# Ankrd35 – Ankyrin repeat domain 35 in Mus musculus

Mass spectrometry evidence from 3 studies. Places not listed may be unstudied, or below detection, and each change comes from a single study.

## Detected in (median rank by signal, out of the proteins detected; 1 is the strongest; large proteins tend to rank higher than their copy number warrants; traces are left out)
* MIN6 cells  rank 4300 of 8300 (1 study)
* lung  rank 6000 of 9700 (1 study)

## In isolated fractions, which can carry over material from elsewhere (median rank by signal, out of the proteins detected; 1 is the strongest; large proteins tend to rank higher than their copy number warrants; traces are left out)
* cortical cultures, culture medium (Mus musculus with Human alphaherpesvirus 1)  rank 550 of 2600 (1 study)